## Succinate dehydrogenase iron-sulfur subunit (sdhB) in Bacillus subtilis

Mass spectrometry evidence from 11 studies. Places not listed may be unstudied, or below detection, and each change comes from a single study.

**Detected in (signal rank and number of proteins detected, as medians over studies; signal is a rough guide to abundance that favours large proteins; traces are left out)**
- pellicle biofilm | #220 of 2500 (1 study)
- cultured cells | #220 of 1700 (8 studies, middle half 170 to 330)
- spores | #570 of 1500 (2 studies, 370 to 770)

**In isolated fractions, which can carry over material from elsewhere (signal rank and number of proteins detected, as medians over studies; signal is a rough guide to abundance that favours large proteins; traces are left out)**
- cultured cells, soluble fraction | #400 of 1700 (1 study)

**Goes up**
- 3% ethanol (60 min) vs untreated [Bacillus subtilis PY79 wild-type cells]: 2.2x (n=3)
- 3% ethanol (60 min) vs untreated, in stressosome deletion strain [Bacillus subtilis PY79 cells with clean deletion of rsbRA-rsbS and all other stressosome components]: 2.9x (n=3)
- 3% ethanol (60 min) vs untreated, in rsbRA/rsbS stop-codon strain [Bacillus subtilis PY79 cells with stop codons in rsbRA and rsbS and deletion of other stressosome components]: 1.8x (n=3)
- 15 min at 54 °C vs before heat shock, wild type [Bacillus subtilis cultures grown in LB medium at 37 °C]: 2.1x (n=3)
- 30 min at 54 °C vs before heat shock, wild type [Bacillus subtilis cultures grown in LB medium at 37 °C]: 2.3x (n=3)
- 60 min at 54 °C vs before heat shock, wild type [Bacillus subtilis cultures grown in LB medium at 37 °C]: 3.4x (n=3)
- 15 min at 54 °C vs before heat shock, ymcA deletion [Bacillus subtilis cultures grown in LB medium at 37 °C]: 1.8x (n=3); this study has 2 more such comparisons
- transition phase vs late exponential phase, ymcA deletion [Bacillus subtilis 168 cells grown in LB]: 3.4x (n=4)
- transition phase vs late exponential phase, (p)ppGpp0 mutant [Bacillus subtilis 168 cells grown in LB]: 2.2x (n=4)
- transition phase vs late exponential phase, (p)ppGpp0 ymcA double mutant [Bacillus subtilis 168 cells grown in LB]: 3.1x (n=4)

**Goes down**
- ymcA deletion vs wild type, late exponential phase [Bacillus subtilis 168 cells grown in LB]: 1.7x (n=4)
- ymcA deletion vs (p)ppGpp0 parent, late exponential phase [Bacillus subtilis 168 cells grown in LB]: 2.1x (n=4)
- 20 h vs 8 h of biofilm growth [pellicle biofilm of Bacillus subtilis NCIB 3610]: 3.3x (n=3)
- 32 h vs 8 h of biofilm growth [pellicle biofilm of Bacillus subtilis NCIB 3610]: 2.2x (n=3)